# Bile acid composition of serum from 3-month-old infants in a type 1 diabetes birth cohort

Serum was collected at 3 months of age from infants in a Finnish, Estonian and Russian birth cohort. The infants were selected for inherited genetic risk of type 1 diabetes, and these are the controls who stayed negative for islet autoantibodies during follow-up. Bile acids were measured by targeted LC-MS/MS against external calibration. Primary bile acids are made from cholesterol in the liver and conjugated to glycine or taurine there. Gut bacteria convert them into secondary bile acids such as deoxycholic and lithocholic acid.

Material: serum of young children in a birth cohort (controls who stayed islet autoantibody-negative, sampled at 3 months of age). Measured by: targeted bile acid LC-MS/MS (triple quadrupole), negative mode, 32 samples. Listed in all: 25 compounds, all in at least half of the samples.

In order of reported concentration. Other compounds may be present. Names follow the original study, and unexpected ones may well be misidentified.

Glycochenodeoxycholic acid
Taurochenodeoxycholic acid
Glycocholic acid
Tauro-muricholic acid
Taurocholic acid
Chenodeoxycholic acid
Cholic acid
Glycohyocholic acid
12-Oxolithocholic acid
Taurohyocholic acid
Hyocholic acid
alpha-Muricholic acid
Glycohyodeoxycholic acid
Glycoursodeoxycholic acid
Taurohyodeoxycholic acid
Tauroursodeoxycholic acid
7-Oxodeoxycholic acid
Ursodeoxycholic acid
Hyodeoxycholic acid
7-Oxohyodeoxycholic acid
Glycolithocholic acid
Taurodeoxycholic acid
Lithocholic acid
omega-Muricholic acid
Taurolithocholic acid

Glycine and taurine conjugates of the primary bile acids chenodeoxycholic and cholic acid make up most of the measured pool, and tauro-muricholic and hyocholic species are also prominent. Microbially derived secondary bile acids are minor components: lithocholic acid and taurodeoxycholic acid are very low. This pattern is in keeping with the immature gut microbiota of early infancy.